## Striatal proteome of R6/2 versus wild-type mice, both carrying an astrocyte-targeted huntingtin repressor

R6/2 mice express an exon 1 fragment of human huntingtin with an expanded CAG repeat and develop severe Huntington's-like disease. Here both R6/2 mice and wild-type littermates received a zinc finger protein repressor expressed in astrocytes, which lowers mutant huntingtin only in those cells. Their striata were compared by label-free proteomics to see which disease changes remain when astrocytic mutant huntingtin is reduced.

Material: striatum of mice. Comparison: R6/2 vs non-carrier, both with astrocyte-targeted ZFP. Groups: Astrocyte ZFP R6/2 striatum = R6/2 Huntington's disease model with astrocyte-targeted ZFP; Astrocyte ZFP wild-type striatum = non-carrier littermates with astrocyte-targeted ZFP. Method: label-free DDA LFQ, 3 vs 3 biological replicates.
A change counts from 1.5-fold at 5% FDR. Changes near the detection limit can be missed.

Of 1481 proteins tested, 57 were higher and 162 lower in “Astrocyte ZFP R6/2 striatum” than in “Astrocyte ZFP wild-type striatum”.

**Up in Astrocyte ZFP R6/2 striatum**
Histone H2A.V (H2az2/H2az1) [Q3THW5]: 5.2-fold, 3/3 agree, q=0.001; Histone H2A type 2-A (Hist2h2aa1) [Q6GSS7]: 4.5-fold, 3/3 agree, q=0.03; Phosphatidylserine lipase ABHD16A (Abhd16a) [Q9Z1Q2]: 4.1-fold, 2/2 agree, q=0.01; Spliceosome RNA helicase Ddx39b (Ddx39b) [Q9Z1N5]: 4-fold, 3/3 agree, q=0.01; Tubulin beta-6 chain (Tubb6) [Q922F4]: 3.4-fold, 3/3 agree, q=0.01; Phosphoribosylformylglycinamidine synthase (Pfas) [Q5SUR0]: 3.1-fold, 3/3 agree, q=0.02; Lamin-B2 (Lmnb2) [P21619]: 2.6-fold, 3/3 agree, q=0.01; Cytochrome c oxidase subunit 7A2-like, mitochondrial (Cox7a2l) [Q61387]: 2.5-fold, 3/3 agree, q=0.005; Oxaloacetate tautomerase Fahd2a, mitochondrial (Fahd2a) [Q3TC72]: 2.5-fold, 3/3 agree, q=0.008; Phosphoenolpyruvate carboxykinase [GTP], mitochondrial (Pck2) [Q8BH04]: 2.5-fold, 3/3 agree, q=0.04; Core histone macro-H2A.2 (Macroh2a2) [Q8CCK0]: 2.3-fold, 3/3 agree, q=0.002.
Beta-adrenergic receptor kinase 1 (Grk2) [Q99MK8]: 2.3-fold, 3/3 agree, q=0.01; Medium-chain specific acyl-CoA dehydrogenase, mitochondrial (Acadm) [P45952]: 2.2-fold, 3/3 agree, q=0.04; N-acylneuraminate cytidylyltransferase (Cmas) [Q99KK2]: 2.2-fold, 3/3 agree, q=0.005; Glycerophosphocholine cholinephosphodiesterase ENPP6 (Enpp6) [Q8BGN3]: 2.2-fold, 3/3 agree, q=0.01; Large ribosomal subunit protein eL42 (Rpl36a) [P83882]: 2.2-fold, 3/3 agree, q=0.002; Histone H2A type 3 (H2ac25) [Q8BFU2]: 2.2-fold, 3/3 agree, q=0.002; Trifunctional enzyme subunit beta, mitochondrial (Hadhb) [Q99JY0]: 2.2-fold, 3/3 agree, q=0.008; Large ribosomal subunit protein eL14 (Rpl14) [Q9CR57]: 2.1-fold, 3/3 agree, q=0.02; Immunity-related GTPase family Q protein (Irgq) [Q8VIM9]: 2-fold, 3/3 agree, q=0.04; Sorcin (Sri) [Q6P069]: 2-fold, 3/3 agree, q=0.05; DNA repair nuclease/redox regulator APEX1 (Apex1) [P28352]: 2-fold, 3/3 agree, q=0.02.
Secretory carrier-associated membrane protein 1 (Scamp1) [Q8K021]: 1.9-fold, 3/3 agree, q=0.004; Core histone macro-H2A.1 (Macroh2a1) [Q9QZQ8]: 1.9-fold, 3/3 agree, q=0.003; Acyl-coenzyme A thioesterase 2, mitochondrial (Acot2) [Q9QYR9]: 1.9-fold, 3/3 agree, q=0.04; Interleukin enhancer-binding factor 2 (Ilf2) [Q9CXY6]: 1.9-fold, 3/3 agree, q=0.05; Radixin (Rdx) [P26043]: 1.9-fold, 3/3 agree, q=0.01; 26S proteasome regulatory subunit 6A (Psmc3) [O88685]: 1.9-fold, 3/3 agree, q=0.04; Eukaryotic initiation factor 4A-II (Eif4a2) [P10630]: 1.9-fold, 2/2 agree, q=0.01; Protein S100-B (S100b) [P50114]: 1.9-fold, 3/3 agree, q=0.02; Mitochondrial import inner membrane translocase subunit Tim22 (Timm22) [Q9CQ85]: 1.9-fold, 3/3 agree, q=0.04; BCAS3 microtubule associated cell migration factor (Bcas3) [Q8CCN5]: 1.9-fold, 3/3 agree, q=0.02; Protein disulfide-isomerase TMX3 (Tmx3) [Q8BXZ1]: 1.8-fold, 3/3 agree, q=0.05.
NADH dehydrogenase [ubiquinone] 1 beta subcomplex subunit 2, mitochondrial (Ndufb2) [Q9CPU2]: 1.8-fold, 3/3 agree, q=0.004; Histone H2B type 1-F/J/L (H2bc7/Hist1h2bp) [P10853]: 1.8-fold, 3/3 agree, q=0.0003; Synaptic vesicle membrane protein VAT-1 homolog (Vat1) [Q62465]: 1.8-fold, 3/3 agree, q=0.002; Histone H1.3 (H1-3) [P43277]: 1.7-fold, 3/3 agree, q=0.002; Large ribosomal subunit protein uL5 (Rpl11) [Q9CXW4]: 1.7-fold, 3/3 agree, q=0.03; G protein-regulated inducer of neurite outgrowth 1 (Gprin1) [Q3UNH4]: 1.7-fold, 3/3 agree, q=0.01; Probable ATP-dependent RNA helicase DDX5 (Ddx5) [Q61656]: 1.7-fold, 3/3 agree, q=0.01; Syntaxin-12 (Stx12) [Q9ER00]: 1.6-fold, 3/3 agree, q=0.02; Large ribosomal subunit protein uL13 (Rpl13a) [P19253]: 1.6-fold, 3/3 agree, q=0.008; Cytochrome b5 type B (Cyb5b) [Q9CQX2]: 1.6-fold, 3/3 agree, q=0.02; Small ribosomal subunit protein uS9 (Rps16) [P14131]: 1.6-fold, 3/3 agree, q=0.03.
Cathepsin D (Ctsd) [P18242]: 1.6-fold, 3/3 agree, q=0.01; Vimentin (Vim) [P20152]: 1.6-fold, 3/3 agree, q=0.02; RNA-splicing ligase RtcB homolog (Rtcb) [Q99LF4]: 1.6-fold, 3/3 agree, q=0.02; Trifunctional enzyme subunit alpha, mitochondrial (Hadha) [Q8BMS1]: 1.6-fold, 3/3 agree, q=0.01; Large ribosomal subunit protein eL15 (Rpl15) [Q9CZM2]: 1.5-fold, 3/3 agree, q=0.003; Methyl-CpG-binding protein 2 (Mecp2) [Q9Z2D6]: 1.5-fold, 3/3 agree, q=0.03; Flotillin-1 (Flot1) [O08917]: 1.5-fold, 3/3 agree, q=0.04; Large ribosomal subunit protein eL18 (Rpl18) [P35980]: 1.5-fold, 3/3 agree, q=0.005; Membrane-associated progesterone receptor component 1 (Pgrmc1) [O55022]: 1.5-fold, 3/3 agree, q=0.01; Ras-related protein Rab-2A (Rab2a) [P53994]: 1.5-fold, 3/3 agree, q=0.04; Cytoskeleton-associated protein 5 (Ckap5) [A2AGT5]: 1.5-fold, 3/3 agree, q=0.04.
Non-POU domain-containing octamer-binding protein (Nono) [Q99K48]: 1.5-fold, 3/3 agree, q=0.03; Serine/threonine-protein phosphatase 2A activator (Ptpa) [P58389]: 1.5-fold, 3/3 agree, q=0.02.

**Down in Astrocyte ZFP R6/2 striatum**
NAD-dependent malic enzyme, mitochondrial (Me2) [Q99KE1]: 19-fold, 2/2 agree, q=0.001; Inositol 1,4,5-trisphosphate-gated calcium channel ITPR1 (Itpr1) [P11881]: 8.6-fold, 2/2 agree, q=0.0009; SH3 and multiple ankyrin repeat domains protein 3 (Shank3) [Q4ACU6]: 7.2-fold, 3/3 agree, q=0.0007; Protein phosphatase 1 regulatory subunit 1B (Ppp1r1b) [Q60829]: 7.1-fold, 3/3 agree, q=0.0002; Carbonyl reductase [NADPH] 3 (Cbr3) [Q8K354]: 6.4-fold, 2/2 agree, q=0.001; Alpha-actinin-2 (Actn2) [Q9JI91]: 6.1-fold, 3/3 agree, q=0.0001; Neurabin-2 (Ppp1r9b) [Q6R891]: 5.7-fold, 2/2 agree, q=0.006; Ankyrin repeat domain-containing protein 63 (Ankrd63) [A2ARS0]: 5.7-fold, 3/3 agree, q=0.002; ERC protein 2 (Erc2) [Q6PH08]: 5.5-fold, 3/3 agree, q=0.0002; Calmodulin regulator protein PCP4 (Pcp4) [P63054]: 4.8-fold, 3/3 agree, q=0.0001; Calcium/calmodulin-dependent protein kinase type IV (Camk4) [P08414]: 4.6-fold, 3/3 agree, q=0.0006; Adenylate cyclase type 5 (Adcy5) [P84309]: 4.3-fold, 3/3 agree, q=0.0002; EF-hand domain-containing protein D2 (Efhd2) [Q9D8Y0]: 4-fold, 3/3 agree, q=0.0002; Sodium/calcium exchanger 2 (Slc8a2) [Q8K596]: 3.7-fold, 3/3 agree, q=0.006; Metabotropic glutamate receptor 2 (Grm2) [Q14BI2]: 3.6-fold, 3/3 agree, q=0.0009; Claudin-11 (Cldn11) [Q60771]: 3.4-fold, 3/3 agree, q=0.0002; cGMP-dependent 3',5'-cyclic phosphodiesterase (Pde2a) [Q922S4]: 3.3-fold, 3/3 agree, q=0.0001; Protein kinase C beta type (Prkcb) [P68404]: 3.3-fold, 3/3 agree, q=0.0001; Homer protein homolog 1 (Homer1) [Q9Z2Y3]: 3.3-fold, 2/2 agree, q=0.01; Dual specificity calcium/calmodulin-dependent 3',5'-cyclic nucleotide phosphodiesterase 1B (Pde1b) [Q01065]: 3.2-fold, 3/3 agree, q=0.0009; Regulating synaptic membrane exocytosis protein 1 (Rims1) [Q99NE5]: 3.2-fold, 2/2 agree, q=0.006; CaM kinase-like vesicle-associated protein (Camkv) [Q3UHL1]: 3.2-fold, 3/3 agree, q=0.0002; Calreticulin (Calr) [P14211]: 3.2-fold, 3/3 agree, q=0.003; Synaptopodin (Synpo) [Q8CC35]: 3.2-fold, 3/3 agree, q=0.0008; Aldehyde dehydrogenase 1A1 (Aldh1a1) [P24549]: 3.1-fold, 3/3 agree, q=0.0002.
Neuron-specific calcium-binding protein hippocalcin (Hpca) [P84075]: 3-fold, 3/3 agree, q=0.0002; Phosphatase and actin regulator 1 (Phactr1) [Q2M3X8]: 3-fold, 3/3 agree, q=0.0002; Annexin A6 (Anxa6) [P14824]: 3-fold, 3/3 agree, q=0.005; Disks large-associated protein 3 (Dlgap3) [Q6PFD5]: 2.9-fold, 3/3 agree, q=0.0008; Rho guanine nucleotide exchange factor 2 (Arhgef2) [Q60875]: 2.9-fold, 3/3 agree, q=0.008; Parathymosin (Ptms) [Q9D0J8]: 2.9-fold, 3/3 agree, q=0.007; Copine-5 (Cpne5) [Q8JZW4]: 2.9-fold, 2/2 agree, q=0.02; Disks large-associated protein 4 (Dlgap4) [B1AZP2]: 2.9-fold, 2/2 agree, q=0.02; Alpha-actinin-1 (Actn1) [Q7TPR4]: 2.8-fold, 3/3 agree, q=0.0001; Leucine-rich repeat-containing protein 7 (Lrrc7) [Q80TE7]: 2.7-fold, 3/3 agree, q=0.004; Actin-binding LIM protein 2 (Ablim2) [Q8BL65]: 2.7-fold, 2/2 agree, q=0.01; Glycerol-3-phosphate dehydrogenase [NAD(+)], cytoplasmic (Gpd1) [P13707]: 2.7-fold, 3/3 agree, q=0.01; Protein disulfide-isomerase A4 (Pdia4) [P08003]: 2.6-fold, 3/3 agree, q=0.03; Calcineurin subunit B type 1 (Ppp3r1) [Q63810]: 2.6-fold, 3/3 agree, q=0.003; Sorbin and SH3 domain-containing protein 2 (Sorbs2) [Q3UTJ2]: 2.4-fold, 3/3 agree, q=0.01; MAP kinase-activating death domain protein (Madd) [Q80U28]: 2.4-fold, 3/3 agree, q=0.02; COP9 signalosome complex subunit 3 (Cops3) [O88543]: 2.4-fold, 2/2 agree, q=0.007; Complexin-1 (Cplx1) [P63040]: 2.4-fold, 3/3 agree, q=0.01; ADP-ribosylation factor 5 (Arf5) [P84084]: 2.4-fold, 3/3 agree, q=0.01; Phospholipid transfer protein C2CD2L (C2cd2l) [Q80X80]: 2.4-fold, 3/3 agree, q=0.02; Guanine nucleotide-binding protein G(olf) subunit alpha (Gnal) [Q8CGK7]: 2.3-fold, 3/3 agree, q=0.002; Hippocalcin-like protein 4 (Hpcal4) [Q8BGZ1]: 2.3-fold, 3/3 agree, q=0.007; Ephexin-1 (Ngef) [Q8CHT1]: 2.3-fold, 3/3 agree, q=0.01; Ketimine reductase mu-crystallin (Crym) [O54983]: 2.3-fold, 3/3 agree, q=0.0008; Neurofilament medium polypeptide (Nefm) [P08553]: 2.3-fold, 3/3 agree, q=0.0002.
Plectin (Plec) [Q9QXS1]: 2.3-fold, 3/3 agree, q=0.001; LIM zinc-binding domain-containing Nebulette (Nebl) [Q9DC07]: 2.2-fold, 2/2 agree, q=0.04; F-box/LRR-repeat protein 16 (Fbxl16) [A2RT62]: 2.2-fold, 3/3 agree, q=0.005; Myelin proteolipid protein (Plp1) [P60202]: 2.2-fold, 3/3 agree, q=0.0001; Rabphilin-3A (Rph3a) [P47708]: 2.1-fold, 3/3 agree, q=0.002; F-box only protein 2 (Fbxo2) [Q80UW2]: 2.1-fold, 3/3 agree, q=0.02; MAP6 domain-containing protein 1 (Map6d1) [Q14BB9]: 2.1-fold, 2/2 agree, q=0.03; Plasma membrane calcium-transporting ATPase 1 (Atp2b1) [G5E829]: 2.1-fold, 3/3 agree, q=0.0003; Major prion protein (Prnp) [P04925]: 2.1-fold, 2/2 agree, q=0.04; Diacylglycerol kinase beta (Dgkb) [Q6NS52]: 2.1-fold, 3/3 agree, q=0.02; Neuronal cell adhesion molecule (Nrcam) [Q810U4]: 2.1-fold, 3/3 agree, q=0.03; Cysteine-rich protein 2 (Crip2) [Q9DCT8]: 2.1-fold, 3/3 agree, q=0.007; Gamma-enolase (Eno2) [P17183]: 2-fold, 3/3 agree, q=0.0002; Complexin-2 (Cplx2) [P84086]: 2-fold, 3/3 agree, q=0.002; Carbonic anhydrase 2 (Ca2) [P00920]: 2-fold, 3/3 agree, q=0.0002; Guanine deaminase (Gda) [Q9R111]: 2-fold, 3/3 agree, q=0.01; Fatty acid-binding protein 5 (Fabp5) [Q05816]: 2-fold, 3/3 agree, q=0.02; Superoxide dismutase [Cu-Zn] (Sod1) [P08228]: 2-fold, 3/3 agree, q=0.04; Guanine nucleotide-binding protein G(I)/G(S)/G(O) subunit gamma-7 (Gng7) [Q61016]: 2-fold, 3/3 agree, q=0.003; ATP synthase peripheral stalk subunit F6, mitochondrial (Atp5pf) [P97450]: 2-fold, 3/3 agree, q=0.01; Ras-related protein Rab-3C (Rab3c) [P62823]: 2-fold, 3/3 agree, q=0.004; 1-phosphatidylinositol 4,5-bisphosphate phosphodiesterase beta-1 (Plcb1) [Q9Z1B3]: 1.9-fold, 3/3 agree, q=0.0009; NSFL1 cofactor p47 (Nsfl1c) [Q9CZ44]: 1.9-fold, 3/3 agree, q=0.006; Protein phosphatase 3 catalytic subunit alpha (Ppp3ca) [P63328]: 1.9-fold, 3/3 agree, q=0.0002; Neuronal membrane glycoprotein M6-b (Gpm6b) [P35803]: 1.9-fold, 3/3 agree, q=0.0003.
Serine/threonine-protein phosphatase 2A 55 kDa regulatory subunit B alpha isoform (Ppp2r2a) [Q6P1F6]: 1.9-fold, 3/3 agree, q=0.005; Coronin-2B (Coro2b) [Q8BH44]: 1.9-fold, 3/3 agree, q=0.03; Striatin (Strn) [O55106]: 1.9-fold, 3/3 agree, q=0.03; Serine/threonine-protein kinase MARK2 (Mark2) [Q05512]: 1.9-fold, 3/3 agree, q=0.01; CUGBP Elav-like family member 2 (Celf2) [Q9Z0H4]: 1.9-fold, 3/3 agree, q=0.02; Calcium/calmodulin-dependent protein kinase type II subunit alpha (Camk2a) [P11798]: 1.9-fold, 3/3 agree, q=0.0006; Ras/Rap GTPase-activating protein SynGAP (Syngap1) [F6SEU4]: 1.8-fold, 3/3 agree, q=0.007; Protein kinase C alpha type (Prkca) [P20444]: 1.8-fold, 3/3 agree, q=0.01; Myelin-associated glycoprotein (Mag) [P20917]: 1.8-fold, 3/3 agree, q=0.003; Ensconsin (Map7) [O88735]: 1.8-fold, 3/3 agree, q=0.01; Neurofilament light polypeptide (Nefl) [P08551]: 1.8-fold, 3/3 agree, q=0.0005; Phytanoyl-CoA hydroxylase-interacting protein (Phyhip) [Q8K0S0]: 1.8-fold, 3/3 agree, q=0.007; Proline-rich transmembrane protein 2 (Prrt2) [E9PUL5]: 1.8-fold, 3/3 agree, q=0.01; Alpha-soluble NSF attachment protein (Napa) [Q9DB05]: 1.8-fold, 3/3 agree, q=0.02; Myotrophin (Mtpn) [P62774]: 1.8-fold, 3/3 agree, q=0.03; Neurocan core protein (Ncan) [P55066]: 1.8-fold, 3/3 agree, q=0.005; Disks large homolog 4 (Dlg4) [Q62108]: 1.8-fold, 3/3 agree, q=0.002; Alpha-synuclein (Snca) [O55042]: 1.8-fold, 3/3 agree, q=0.0003; Synaptic vesicle glycoprotein 2B (Sv2b) [Q8BG39]: 1.8-fold, 3/3 agree, q=0.008; Thymosin beta-4 (Tmsb4x) [P20065]: 1.8-fold, 3/3 agree, q=0.005; Neuroplastin (Nptn) [P97300]: 1.8-fold, 3/3 agree, q=0.0003; Potassium voltage-gated channel subfamily A member 2 (Kcna2) [P63141]: 1.8-fold, 3/3 agree, q=0.02; BAR/IMD domain-containing adapter protein 2 (Baiap2) [Q8BKX1]: 1.7-fold, 3/3 agree, q=0.0006; Dematin (Dmtn) [Q9WV69]: 1.7-fold, 3/3 agree, q=0.005; Fascin (Fscn1) [Q61553]: 1.7-fold, 3/3 agree, q=0.003.
Electrogenic sodium bicarbonate cotransporter 1 (Slc4a4) [O88343]: 1.7-fold, 3/3 agree, q=0.03; Ankyrin repeat and sterile alpha motif domain-containing protein 1B (Anks1b) [Q8BIZ1]: 1.6-fold, 3/3 agree, q=0.005; RNA-binding protein FUS (Fus) [P56959]: 1.6-fold, 3/3 agree, q=0.05; Endoplasmin (Hsp90b1) [P08113]: 1.6-fold, 3/3 agree, q=0.03; Neurofilament heavy polypeptide (Nefh) [P19246]: 1.6-fold, 3/3 agree, q=0.002; Neurexin-1 (Nrxn1) [Q9CS84]: 1.6-fold, 3/3 agree, q=0.03; Alpha-endosulfine (Ensa) [P60840]: 1.6-fold, 3/3 agree, q=0.005; Leucine-rich repeat and immunoglobulin-like domain-containing nogo receptor-interacting protein 1 (Lingo1) [Q9D1T0]: 1.6-fold, 3/3 agree, q=0.04; Pleiotrophin (Ptn) [P63089]: 1.6-fold, 3/3 agree, q=0.02; Alpha-internexin (Ina) [P46660]: 1.6-fold, 3/3 agree, q=0.0007; Creatine kinase B-type (Ckb) [Q04447]: 1.6-fold, 3/3 agree, q=0.0004; GTP-binding protein Di-Ras2 (Diras2) [Q5PR73]: 1.6-fold, 3/3 agree, q=0.01; NADH dehydrogenase [ubiquinone] iron-sulfur protein 4, mitochondrial (Ndufs4) [Q9CXZ1]: 1.6-fold, 3/3 agree, q=0.02; Beta-soluble NSF attachment protein (Napb) [P28663]: 1.6-fold, 3/3 agree, q=0.01; Coiled-coil domain-containing protein 177 (Ccdc177) [Q3UHB8]: 1.6-fold, 3/3 agree, q=0.03; Thymosin beta-10 (Tmsb10) [Q6ZWY8]: 1.6-fold, 3/3 agree, q=0.01; ATP-citrate synthase (Acly) [Q91V92]: 1.6-fold, 3/3 agree, q=0.002; Protein phosphatase inhibitor 2 (Ppp1r2) [Q9DCL8]: 1.6-fold, 2/2 agree, q=0.04; Acetyl-CoA acetyltransferase, cytosolic (Acat2) [Q8CAY6]: 1.6-fold, 3/3 agree, q=0.02; Cofilin-1 (Cfl1) [P18760]: 1.6-fold, 3/3 agree, q=0.002; Adenylyl cyclase-associated protein 2 (Cap2) [Q9CYT6]: 1.6-fold, 3/3 agree, q=0.01; ATPase inhibitor, mitochondrial (Atp5if1) [O35143]: 1.6-fold, 3/3 agree, q=0.02; Adenylate kinase isoenzyme 1 (Ak1) [Q9R0Y5]: 1.6-fold, 3/3 agree, q=0.01; Myosin-10 (Myh10) [Q61879]: 1.6-fold, 3/3 agree, q=0.005; Drebrin-like protein (Dbnl) [Q62418]: 1.6-fold, 3/3 agree, q=0.04.
Oxidation resistance protein 1 (Oxr1) [Q4KMM3]: 1.6-fold, 3/3 agree, q=0.02; Triosephosphate isomerase (Tpi1) [P17751]: 1.5-fold, 3/3 agree, q=0.002; Plasma membrane calcium-transporting ATPase 2 (Atp2b2) [Q9R0K7]: 1.5-fold, 3/3 agree, q=0.002; Protein bassoon (Bsn) [O88737]: 1.5-fold, 3/3 agree, q=0.007; Na(+)/H(+) exchange regulatory cofactor NHE-RF1 (Nherf1) [P70441]: 1.5-fold, 3/3 agree, q=0.02; Peptidyl-prolyl cis-trans isomerase FKBP1A (Fkbp1a) [P26883]: 1.5-fold, 3/3 agree, q=0.01; Tubulin polymerization-promoting protein (Tppp) [Q7TQD2]: 1.5-fold, 3/3 agree, q=0.01; NADH dehydrogenase [ubiquinone] 1 beta subcomplex subunit 7 (Ndufb7) [Q9CR61]: 1.5-fold, 3/3 agree, q=0.02; Charged multivesicular body protein 4b (Chmp4b) [Q9D8B3]: 1.5-fold, 3/3 agree, q=0.03; Adenylyl cyclase-associated protein 1 (Cap1) [P40124]: 1.5-fold, 3/3 agree, q=0.002; Protein kinase C epsilon type (Prkce) [P16054]: 1.5-fold, 3/3 agree, q=0.01; Protein piccolo (Pclo) [Q9QYX7]: 1.5-fold, 3/3 agree, q=0.008; Cytochrome c oxidase subunit NDUFA4 (Ndufa4) [Q62425]: 1.5-fold, 3/3 agree, q=0.008.

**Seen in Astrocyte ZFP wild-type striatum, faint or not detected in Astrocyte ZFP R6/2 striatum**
Rab GTPase-binding effector protein 1 (Rabep1) [O35551]: 3/3 replicates; cAMP and cAMP-inhibited cGMP 3',5'-cyclic phosphodiesterase 10A (Pde10a) [Q8CA95]: 3/3 replicates; Tropomyosin alpha-1 chain (Tpm1) [P58771]: 3/3 replicates; Sodium channel regulatory subunit beta-4 (Scn4b) [Q7M729]: 3/3 replicates; Myeloid leukemia factor 2 (Mlf2) [Q99KX1]: 3/3 replicates; Guanine nucleotide-binding protein G(I)/G(S)/G(O) subunit gamma-2 (Gng2) [P63213]: 3/3 replicates; Purkinje cell protein 4-like protein 1 (Pcp4l1) [Q6W8Q3]: 3/3 replicates; Prothymosin alpha (Ptma) [P26350]: 3/3 replicates; Tyrosine-protein phosphatase non-receptor type 5 (Ptpn5) [P54830]: 3/3 replicates; Acyl-coenzyme A thioesterase 13 (Acot13) [Q9CQR4]: 3/3 replicates; Sphingomyelin phosphodiesterase 3 (Smpd3) [Q9JJY3]: 3/3 replicates; Inositol-trisphosphate 3-kinase A (Itpka) [Q8R071]: 3/3 replicates; E3 ubiquitin-protein ligase PPP1R11 (Ppp1r11) [Q8K1L5]: 3/3 replicates; Membrane-associated phosphatidylinositol transfer protein 2 (Pitpnm2) [Q6ZPQ6]: 3/3 replicates; cAMP-regulated phosphoprotein 19 (Arpp19) [P56212]: 3/3 replicates; D-aminoacyl-tRNA deacylase 1 (Dtd1) [Q9DD18]: 3/3 replicates; Tetraspanin-7 (Tspan7) [Q62283]: 3/3 replicates; NAD(P) transhydrogenase, mitochondrial (Nnt) [Q61941]: 3/3 replicates; Diphosphoinositol polyphosphate phosphohydrolase 1 (Nudt3) [Q9JI46]: 3/3 replicates; CCHC-type zinc finger nucleic acid binding protein (Cnbp) [P53996]: 3/3 replicates; Ras and Rab interactor 1 (Rin1) [Q921Q7]: 3/3 replicates; Bcl-2-like protein 13 (Bcl2l13) [P59017]: 3/3 replicates; Voltage-dependent L-type calcium channel subunit beta-1 (Cacnb1) [Q8R3Z5]: 3/3 replicates; Rap1 GTPase-activating protein 1 (Rap1gap) [A2ALS5]: 3/3 replicates.

The decreases are dominated by signalling proteins of striatal medium spiny neurons, including Ppp1r1b (DARPP-32), Adcy5, Pde1b, Camk4, Pcp4 and Itpr1, while Pde10a, Ptpn5 and Scn4b were not detected in R6/2 striatum. This loss of striatal identity proteins is a hallmark of Huntington's models. Several histones, including macroH2A variants, are higher in R6/2 striatum.